**Myxococcus xanthus MXAN_1092 Heat shock protein, HSP20 family [Q1DDC1]**

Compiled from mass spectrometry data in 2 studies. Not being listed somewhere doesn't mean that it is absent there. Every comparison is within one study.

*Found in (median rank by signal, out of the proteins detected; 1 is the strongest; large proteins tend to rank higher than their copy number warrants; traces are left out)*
• cultured cells — rank 960 of 4500 (2 studies, 680 to 1200)

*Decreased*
• mitomycin C (5 h) vs untreated — exponentially growing suspension cultures of Myxococcus xanthus DK1622 in CTT medium — 2.2× (n=4)
• ddiA deletion vs wild type — exponentially growing suspension cultures of Myxococcus xanthus DK1622 in CTT medium — 1.9× (n=4)
• ddiA deletion vs wild type, both treated with mitomycin C for 5 h — exponentially growing suspension cultures of Myxococcus xanthus DK1622 in CTT medium — 3.3× (n=4)